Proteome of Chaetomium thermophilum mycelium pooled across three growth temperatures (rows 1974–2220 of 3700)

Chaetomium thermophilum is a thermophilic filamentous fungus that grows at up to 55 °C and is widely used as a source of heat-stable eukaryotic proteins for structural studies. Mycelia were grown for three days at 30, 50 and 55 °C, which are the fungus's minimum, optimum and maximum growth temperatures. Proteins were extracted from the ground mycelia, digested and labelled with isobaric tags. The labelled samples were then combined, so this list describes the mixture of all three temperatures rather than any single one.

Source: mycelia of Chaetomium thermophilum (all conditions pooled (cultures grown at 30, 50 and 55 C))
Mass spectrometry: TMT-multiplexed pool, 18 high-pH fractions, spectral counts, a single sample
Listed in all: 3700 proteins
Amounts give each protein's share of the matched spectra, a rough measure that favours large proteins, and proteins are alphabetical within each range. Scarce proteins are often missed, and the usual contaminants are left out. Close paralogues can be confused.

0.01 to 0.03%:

| gene | protein id | protein |
| --- | --- | --- |
| ADK2 | G0SHV0 | GTP:AMP phosphotransferase, mitochondrial |
| CDC50 | G0SDN0 | Phospholipid-transporting ATPase accessory subunit CDC50 |
| CLP1 | G0S6Z7 | Polynucleotide 5'-hydroxyl-kinase GRC3 |
| COQ7 | G0S9I3 | 5-demethoxyubiquinone hydroxylase, mitochondrial |
| CTHT_0000490 | G0RXV1 | Glutamyl-tRNA(Gln) amidotransferase subunit B, mitochondrial |
| CTHT_0000580 | G0RYU2 | FAD-binding PCMH-type domain-containing protein |
| CTHT_0000720 | G0RYV6 | Replication factor C subunit 3 |
| CTHT_0000800 | G0RYW4 | Endoplasmic reticulum lectin |
| CTHT_0001150 | G0RYZ8 | Pyridoxamine 5'-phosphate oxidase-like protein |
| CTHT_0002510 | G0RZC8 | PITH domain-containing protein |
| CTHT_0002780 | G0RZF5 | allantoicase |
| CTHT_0002950 | G0RZH2 | Putative U4/U6 small nuclear ribonucleoprotein |
| CTHT_0003430 | G0RZL9 | Small-subunit processome Utp12 domain-containing protein |
| CTHT_0003490 | G0RZM5 | Cellular morphogenesis protein |
| CTHT_0003520 | G0RZM8 | Splicing factor U2AF subunit |
| CTHT_0004180 | G0RZU1 | FHA domain-containing protein |
| CTHT_0004250 | G0RZU6 | Nudix hydrolase domain-containing protein |
| CTHT_0005280 | G0RY37 | Putative heat shock protein |
| CTHT_0005740 | G0RY80 | Uncharacterized protein |
| CTHT_0005780 | G0RY84 | RNA helicase |
| CTHT_0005890 | G0RY94 | DDB1- and CUL4-associated factor 13 |
| CTHT_0006420 | G0RYE6 | Lariat debranching enzyme C-terminal domain-containing protein |
| CTHT_0006460 | G0RYF0 | Prefoldin subunit 4 |
| CTHT_0007490 | G0RYQ2 | protein-ribulosamine 3-kinase |
| CTHT_0007880 | G0RZW6 | Alpha-1,2-galactosyltransferase-like protein |
| CTHT_0008540 | G0S030 | RNA binding protein |
| CTHT_0008770 | G0S052 | Uncharacterized protein |
| CTHT_0008830 | G0S058 | 5'-3' exoribonuclease |
| CTHT_0009430 | G0S0B5 | Translocation protein (Sec66)-like protein |
| CTHT_0010210 | G0S0J2 | 6,7-dimethyl-8-ribityllumazine synthase |
| CTHT_0010480 | G0S0L9 | Putative actin binding protein |
| CTHT_0011380 | G0S0V5 | Tyrosine specific protein phosphatases domain-containing protein |
| CTHT_0011480 | G0S0W5 | Dehydrogenase-like protein |
| CTHT_0011800 | G0S0Z6 | PH domain-containing protein |
| CTHT_0011940 | G0S110 | Putative complex I protein |
| CTHT_0011970 | G0S113 | Large ribosomal subunit protein mL45 |
| CTHT_0012010 | G0S117 | Dioxygenase-like protein |
| CTHT_0012250 | G0S140 | MICOS complex subunit mic19 |
| CTHT_0013120 | G0S1C6 | Uncharacterized protein |
| CTHT_0013150 | G0S1C9 | RRM domain-containing protein |
| CTHT_0014800 | G0S1U0 | V-SNARE coiled-coil homology domain-containing protein |
| CTHT_0015110 | G0S1W9 | Uncharacterized protein |
| CTHT_0015430 | G0S1Z8 | ferroxidase |
| CTHT_0015690 | G0S220 | Deoxyhypusine synthase |
| CTHT_0015780 | G0S229 | Zn(2)-C6 fungal-type domain-containing protein |
| CTHT_0015850 | G0S236 | SNAP receptor-like protein |
| CTHT_0016190 | G0S270 | Letm1 RBD domain-containing protein |
| CTHT_0016260 | G0S277 | Conserved oligomeric Golgi complex subunit 3 |
| CTHT_0016580 | G0S2A8 | Hydrolase-like protein |
| CTHT_0016710 | G0S2C1 | 1-phosphatidylinositol-4-phosphate 5-kinase |
| CTHT_0016730 | G0S2C3 | Hexaprenyl pyrophosphate synthetase-like protein |
| CTHT_0016770 | G0S2C7 | Uncharacterized protein |
| CTHT_0017050 | G0S2F5 | asparagine--tRNA ligase |
| CTHT_0017170 | G0S2G7 | Glutamate decarboxylase-like protein |
| CTHT_0018040 | G0S2Q0 | SWR1-complex protein 3 domain-containing protein |
| CTHT_0018420 | G0S2T5 | deoxyribose-phosphate aldolase |
| CTHT_0018490 | G0S2U2 | C3H1-type domain-containing protein |
| CTHT_0018530 | G0S2U6 | Prefoldin subunit 6 |
| CTHT_0018920 | G0S2Y3 | C3H1-type domain-containing protein |
| CTHT_0019080 | G0S2Z5 | Putative carbohydrate binding protein |
| CTHT_0019330 | G0S319 | 3'(2'),5'-bisphosphate nucleotidase |
| CTHT_0019530 | G0S337 | Thymidylate synthase |
| CTHT_0019820 | G0S364 | Deacetylase-like protein |
| CTHT_0020060 | G0S384 | Large ribosomal subunit protein mL49 |
| CTHT_0021740 | G0S3M0 | Large ribosomal subunit protein uL14m |
| CTHT_0022030 | G0S400 | Palmitoyltransferase |
| CTHT_0022080 | G0S404 | Beta-glucosidase cel3A |
| CTHT_0022730 | G0S4G5 | Large ribosomal subunit protein mL67 |
| CTHT_0023260 | G0S4R5 | GPI ethanolamine phosphate transferase 3-like protein |
| CTHT_0023280 | G0S4R7 | Pumilio homology domain family member 3 |
| CTHT_0023640 | G0S506 | Mitochondrial import inner membrane translocase subunit |
| CTHT_0023740 | G0S516 | Mitochondrial import inner membrane translocase subunit |
| CTHT_0024120 | G0S5A5 | Putative GTP-binding protein |
| CTHT_0024570 | G0S5F0 | DUF1749-domain-containing protein |
| CTHT_0024690 | G0S5L6 | Phospholipid-transporting ATPase |
| CTHT_0024870 | G0S5N2 | NAD-dependent epimerase/dehydratase domain-containing protein |
| CTHT_0025290 | G0S5X7 | Mitochondrial import inner membrane translocase subunit TIM14 |
| CTHT_0025530 | G0S601 | non-specific serine/threonine protein kinase |
| CTHT_0025780 | G0S678 | Centromere-binding protein 1-like protein |
| CTHT_0026240 | G0S6C2 | WD40 domain-containing protein |
| CTHT_0026430 | G0S6J4 | Phosphodiesterase |
| CTHT_0026540 | G0S6K5 | YEATS domain-containing protein |
| CTHT_0026580 | G0S6K9 | Transmembrane GTPase-like protein |
| CTHT_0027700 | G0S776 | CDP-diacylglycerol--glycerol-3-phosphate 3-phosphatidyltransferase |
| CTHT_0028000 | G0S7F9 | uracil phosphoribosyltransferase |
| CTHT_0028050 | G0S7G4 | Inosine triphosphate pyrophosphatase |
| CTHT_0028220 | G0S7I1 | Lysine decarboxylase-like protein |
| CTHT_0028360 | G0S7J4 | glycogenin glucosyltransferase |
| CTHT_0028380 | G0S7J6 | Chromo domain-containing protein |
| CTHT_0028720 | G0S7T2 | Ubiquitin interaction domain-containing protein |
| CTHT_0028910 | G0S7V1 | Large ribosomal subunit protein uL4m |
| CTHT_0030030 | G0S8I7 | Endodeoxyribonuclease-like protein |
| CTHT_0030110 | G0S3P3 | Pyridoxamine 5'-phosphate oxidase Alr4036 family FMN-binding domain-containing protein |
| CTHT_0030470 | G0S3S5 | Dolichol-phosphate mannosyltransferase subunit 1 |
| CTHT_0030980 | G0S475 | Putative chromatin structure-remodeling complex protein |
| CTHT_0031270 | G0S4J9 | Putative GTP binding protein |
| CTHT_0031540 | G0S4M5 | Caffeine-induced death protein Cid2 |
| CTHT_0031930 | G0S4W7 | ATP phosphoribosyltransferase |
| CTHT_0032080 | G0S4Y2 | Oxidoreductase-like protein |
| CTHT_0032840 | G0S5G1 | Plasma membrane channel protein |
| CTHT_0032930 | G0S5H0 | Bis(5'-adenosyl)-triphosphatase |
| CTHT_0032950 | G0S5H2 | Sm domain-containing protein |
| CTHT_0033130 | G0S5J0 | DUF1014-domain-containing protein |
| CTHT_0033760 | G0S5V5 | L-2-hydroxyglutarate dehydrogenase, mitochondrial |
| CTHT_0033770 | G0S5V6 | Uncharacterized protein |
| CTHT_0033810 | G0S5W0 | Phosphatidylethanolamine N-methyltransferase |
| CTHT_0034110 | G0S643 | DNA replication licensing factor MCM3 |
| CTHT_0034470 | G0S6C9 | SAP domain-containing protein |
| CTHT_0034510 | G0S6D3 | Protein BCP1 |
| CTHT_0034960 | G0S6H7 | Splicing factor 3a subunit 2-like protein |
| CTHT_0035320 | G0S6R4 | Putative mitochondrial carnitine protein |
| CTHT_0035340 | G0S6R6 | Phosphoglycerate mutase-like protein |
| CTHT_0035930 | G0S728 | GPN-loop GTPase |
| CTHT_0035960 | G0S731 | ATP-dependent rRNA helicase rrp3-like protein |
| CTHT_0036110 | G0S7A0 | Uncharacterized protein |
| CTHT_0036170 | G0S7A6 | Mannosyltransferase |
| CTHT_0036250 | G0S7B4 | Ergosterol biosynthetic protein 28 |
| CTHT_0036370 | G0S7C6 | NADH:flavin oxidoreductase/NADH oxidase N-terminal domain-containing protein |
| CTHT_0036640 | G0S7K5 | Phosphatidate cytidylyltransferase, mitochondrial |
| CTHT_0036710 | G0S7L1 | CoA-binding domain-containing protein |
| CTHT_0037260 | G0S7W8 | Palmitoyl-protein thioesterase 1 |
| CTHT_0038050 | G0S897 | Queuine tRNA-ribosyltransferase catalytic subunit 1 |
| CTHT_0038100 | G0S8A2 | Uncharacterized protein |
| CTHT_0038140 | G0S8A6 | Putative pre-mRNA splicing protein |
| CTHT_0038510 | G0S8L5 | Putative transporter protein |
| CTHT_0038640 | G0S8M7 | Folic acid synthesis protein FOL1 |
| CTHT_0038850 | G0S3U1 | Histidinol-phosphatase |
| CTHT_0039030 | G0S3V6 | Putative GATA zinc finger protein |
| CTHT_0039210 | G0S3X4 | Hydrolase-like protein |
| CTHT_0039870 | G0S8P5 | Beta-xylanase |
| CTHT_0040250 | G0S8T3 | Uncharacterized protein |
| CTHT_0040640 | G0SA14 | BHLH domain-containing protein |
| CTHT_0040770 | G0SA26 | Cytochrome b-c1 complex subunit 6, mitochondrial |
| CTHT_0040790 | G0SA28 | 3-keto-steroid reductase |
| CTHT_0041380 | G0SA87 | Riboflavin kinase |
| CTHT_0041970.2 | P0CU28 | Small ribosomal subunit protein eS24 |
| CTHT_0042310 | G0SAH5 | Autophagy-related protein 13 |
| CTHT_0042380 | G0SAI2 | Putative universal stress protein |
| CTHT_0042410 | G0SAI5 | Uncharacterized protein |
| CTHT_0042530 | G0SAJ7 | Ornithine cyclodeaminase-like protein |
| CTHT_0042630 | G0SAK7 | Mitochondrial 2-oxoglutarate/malate carrier protein |
| CTHT_0042740 | G0SAL8 | DUF676 domain-containing protein |
| CTHT_0042880 | G0SAN2 | Protein kinase domain-containing protein |
| CTHT_0043360 | G0S8T9 | Copper-exporting ATPase-like protein |
| CTHT_0043610 | G0S8W0 | Uncharacterized protein |
| CTHT_0045210 | G0S9B3 | Gamma subunit-like protein |
| CTHT_0045220 | G0S9B4 | rRNA methyltransferase 2, mitochondrial |
| CTHT_0045240 | G0S9B6 | Mitochondrial thiamine pyrophosphate carrier 1 |
| CTHT_0046820 | G0S9R2 | Uncharacterized protein |
| CTHT_0047660 | G0SAT2 | Arylsulfatase |
| CTHT_0047700 | G0SAT4 | Very long-chain fatty acid transport protein |
| CTHT_0047720 | G0SAT6 | Putative sporulation-related protein |
| CTHT_0047840 | G0SAU7 | Peptidase S8/S53 domain-containing protein |
| CTHT_0048350 | G0SAZ6 | Uncharacterized protein |
| CTHT_0048490 | G0SB10 | Sulfhydryl oxidase |
| CTHT_0048660 | G0SB27 | Peptidase C14 caspase domain-containing protein |
| CTHT_0049450 | G0SB98 | Uncharacterized protein |
| CTHT_0049630 | G0SBB5 | Uncharacterized protein |
| CTHT_0050570 | G0SD26 | AP-1 complex subunit mu-1-like protein |
| CTHT_0050720 | G0SD40 | Poly [ADP-ribose] polymerase |
| CTHT_0051000 | G0SD97 | GCS light chain |
| CTHT_0051750 | G0SDH0 | COP9 signalosome complex subunit 3 N-terminal helical repeats domain-containing protein |
| CTHT_0051940 | G0SDI8 | Delta-aminolevulinic acid dehydratase |
| CTHT_0052000 | G0SDJ4 | R3H domain-containing protein |
| CTHT_0052110 | G0SDK5 | Endo-1,3(4)-beta-glucanase-like protein |
| CTHT_0052370 | G0SDN1 | FACT complex subunit |
| CTHT_0052590 | G0SDQ2 | Enoyl CoA hydratase-like protein |
| CTHT_0053060 | G0SDU8 | Uncharacterized protein |
| CTHT_0053790 | G0SBJ4 | HMG box domain-containing protein |
| CTHT_0054060 | G0SBM0 | alpha-1,2-Mannosidase |
| CTHT_0054170 | G0SBN1 | 60S ribosomal protein L36 |
| CTHT_0054330 | G0SBP7 | Uncharacterized protein |
| CTHT_0054620 | G0SBS5 | Endoplasmic reticulum-Golgi intermediate compartment protein |
| CTHT_0055130 | G0SBX4 | Aminotransferase-like protein |
| CTHT_0055590 | G0SC19 | Uncharacterized protein |
| CTHT_0055830 | G0SC40 | UBX domain-containing protein |
| CTHT_0055970 | G0SC53 | Presequence translocated-associated motor subunit PAM17 |
| CTHT_0056090 | G0SC64 | DUF1772 domain-containing protein |
| CTHT_0056540 | G0SCA6 | Oligosaccharyltransferase subunit-like protein |
| CTHT_0056940 | G0SCE6 | Protein phosphatase 1 regulatory subunit 7 |
| CTHT_0057500 | G0SCJ9 | Uncharacterized protein |
| CTHT_0057550 | G0SCK4 | Uncharacterized protein |
| CTHT_0057730 | G0SCM2 | DNA topoisomerase I |
| CTHT_0058330 | G0SCT2 | Endoplasmic reticulum transmembrane protein |
| CTHT_0058450 | G0SCU4 | Eukaryotic translation initiation factor 4E-like protein |
| CTHT_0058880 | G0SCZ1 | Mannose-P-dolichol utilization defect 1 protein homolog |
| CTHT_0059200 | G0SD74 | Chromatin assembly factor 1-like protein |
| CTHT_0060030 | G0SEX4 | Nuclear localization protein |
| CTHT_0060140 | G0SEY5 | Uncharacterized protein |
| CTHT_0060150 | G0SEY6 | Peptidase S54 rhomboid domain-containing protein |
| CTHT_0060280 | G0SEZ9 | DUF1750-domain-containing protein |
| CTHT_0061030 | G0SF72 | Deoxyuridine 5'-triphosphate nucleotidohydrolase |
| CTHT_0061330 | G0SFA2 | Nucleosome assembly protein |
| CTHT_0061490 | G0SFB8 | L-serine ammonia-lyase |
| CTHT_0061770 | G0SFE6 | GST N-terminal domain-containing protein |
| CTHT_0062090 | G0SE17 | Mitochondrial ribosomal protein l7-like protein |
| CTHT_0062390 | G0SE46 | Uncharacterized protein |
| CTHT_0062580 | G0SE63 | Guanine nucleotide-binding protein alpha-like protein |
| CTHT_0063180 | G0SEB7 | Hyaluronan/mRNA-binding protein domain-containing protein |
| CTHT_0063500 | G0SEE9 | Ketoreductase domain-containing protein |
| CTHT_0063870 | G0SEI5 | U3 small nucleolar RNA-associated protein 15 C-terminal domain-containing protein |
| CTHT_0064820 | G0SG28 | Transcription factor SWI6 |
| CTHT_0064980 | G0SG44 | tRNA (adenine(58)-N(1))-methyltransferase catalytic subunit TRM61 |
| CTHT_0065190 | G0SG64 | P68 RBP/TagC-like beta-propeller domain-containing protein |
| CTHT_0065230 | G0SG67 | UBA domain-containing protein |
| CTHT_0065490 | G0SG91 | Protein farnesyltransferase/geranylgeranyltransferase type-1 subunit alpha |
| CTHT_0066490 | G0SGI9 | alcohol O-acetyltransferase |
| CTHT_0066510 | G0SGJ1 | Imidazoleglycerol-phosphate dehydratase |
| CTHT_0066730 | G0SGL2 | Glutamine-dependent NAD(+) synthetase |
| CTHT_0066770 | G0SGL6 | M protein repeat protein |
| CTHT_0067440 | G0SGT0 | PDZ GRASP-type domain-containing protein |
| CTHT_0067780 | G0SGW2 | Aspartokinase |
| CTHT_0067910 | G0SGX5 | Protein CASP |
| CTHT_0068010 | G0SGY5 | Carboxymuconolactone decarboxylase-like domain-containing protein |
| CTHT_0068080 | G0SGZ2 | Ubiquitin-like domain-containing protein |
| CTHT_0068300 | G0SH12 | Ribosomal protein bL31m N-terminal domain-containing protein |
| CTHT_0068370 | G0SH19 | TeaA receptor TeaR |
| CTHT_0068430 | G0SH24 | Kinesin-like protein |
| CTHT_0068640 | G0SH44 | Peptidase M20 domain-containing protein 2 |
| CTHT_0068680 | G0SH48 | 1,3-beta-glucanosyltransferase |
| CTHT_0068700 | G0SH50 | Bacteriophage T5 Orf172 DNA-binding domain-containing protein |
| CTHT_0068810 | G0SH59 | Ubiquitin-conjugating enzyme E2 2 |
| CTHT_0068870 | G0SH64 | Chalcone isomerase-like protein |
| CTHT_0069020 | G0SH78 | Cyclin-like domain-containing protein |
| CTHT_0069460 | G0SHB8 | Polyadenylation factor subunit 2 |
| CTHT_0069780 | G0SHE9 | Pyrroline-5-carboxylate reductase |
| CTHT_0069890 | G0SHG0 | Putative ribosomal protein |
| CTHT_0070890 | G0SFH9 | Protein arginine methyltransferase NDUFAF7 |
| CTHT_0071210 | G0SFK9 | Putative iron-sulfur protein |
| CTHT_0071490 | G0SFN5 | Uncharacterized protein |
| CTHT_0071690 | G0SFQ1 | Uncharacterized protein |
| CTHT_0071940 | G0SFS4 | Uncharacterized protein |
| CTHT_0072360 | G0SFW3 | Putative UPF0619 GPI-anchored membrane protein |
| CTHT_0072500 | G0SFX6 | SANT SWI3, ADA2, N-coR and TFIIIB'' DNA-binding domain-containing protein |
| CTHT_0073020 | G0SHQ7 | ATP-dependent (S)-NAD(P)H-hydrate dehydratase |
| CTHT_0073050 | G0SHR0 | Putative ER to golgi transport protein |
| CTHT_0073150 | G0SHS0 | GTPase-activating protein (GAP)-like protein |
| CTHT_0073620 | G0SHW6 | Uncharacterized protein |
| CTHT_0073900 | G0SHZ2 | D-isomer specific 2-hydroxyacid dehydrogenase NAD-binding domain-containing protein |
| CTHT_0074170 | G0SI18 | AAA+ ATPase domain-containing protein |
| CTHT_0074270 | G0SI28 | Splicing factor Cactin |
| GLE1 | G0S7F3 | mRNA export factor GLE1 |
| MCM7 | G0SCH4 | DNA replication licensing factor MCM7 |
| MED4 | G0S7Z4 | Mediator of RNA polymerase II transcription subunit 4 |
| NMD3 | G0S488 | 60S ribosomal export protein NMD3 |
| NUP82 | G0S4F3 | Nucleoporin NUP82 |
| PSD1 | G0SGZ1 | Phosphatidylserine decarboxylase proenzyme 1, mitochondrial |